Title: SPARC (SPARC) in Bos taurus [P13213]

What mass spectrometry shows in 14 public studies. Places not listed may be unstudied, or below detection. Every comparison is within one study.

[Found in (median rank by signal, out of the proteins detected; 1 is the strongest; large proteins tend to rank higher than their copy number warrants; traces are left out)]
long bone; rank 7 of 90 (1 study)
granulosa cells; rank 100 of 4100 (1 study)
testis; rank 110 of 4400 (1 study)
vitreous humor; rank 240 of 1200 (1 study)
corpus luteum; rank 420 of 1700 (1 study)
endometrial epithelial cells; rank 480 of 1700 (1 study)
rumen epithelium; rank 1300 of 3000 (1 study)
anterior pituitary; rank 2000 of 3800 (1 study)
blastocyst; rank 1600 of 2300 (1 study)
arcuate nucleus; rank 2800 of 4300 (1 study)
myoblasts; rank 3300 of 4800 (1 study)

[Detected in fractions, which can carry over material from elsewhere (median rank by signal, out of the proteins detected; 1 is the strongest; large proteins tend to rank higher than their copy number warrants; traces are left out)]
bone, guanidine HCl extract; rank 3 of 620 (1 study)
articular cartilage, culture medium; rank 3 of 470 (1 study)
bone, hydroxylamine extract; rank 3 of 410 (1 study)
bone, hydroxylamine extract of residue; rank 4 of 290 (1 study)
ovarian medulla, decellularized extracellular matrix; rank 200 of 2200 (1 study)
oviduct, decellularized extracellular matrix; rank 260 of 2500 (1 study)
ovarian cortex, decellularized extracellular matrix; rank 230 of 1900 (1 study)
endometrium, decellularized extracellular matrix; rank 260 of 1900 (1 study)

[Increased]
dexamethasone vs untreated — culture medium of knee articular cartilage explants from 1-2-week-old calves — 2.3x (n=3)
dexamethasone vs none, both with cytokines — culture medium of knee articular cartilage explants from 1-2-week-old calves — 3.7x (n=3)
dexamethasone vs none, both after mechanical injury — culture medium of knee articular cartilage explants from 1-2-week-old calves — 2.6x (n=3)
dexamethasone vs none, both with injury plus cytokines — culture medium of knee articular cartilage explants from 1-2-week-old calves — 4.1x (n=3)

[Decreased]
TNFα/IL-6/sIL-6R cytokines vs untreated — culture medium of knee articular cartilage explants from 1-2-week-old calves — 5x (n=3)
injury plus cytokines vs untreated — culture medium of knee articular cartilage explants from 1-2-week-old calves — 2.7x (n=3)
estrous cycle day 8-12 vs day 5-7 — corpus luteum of German Fleckvieh dairy cows — 1.9x (n=8)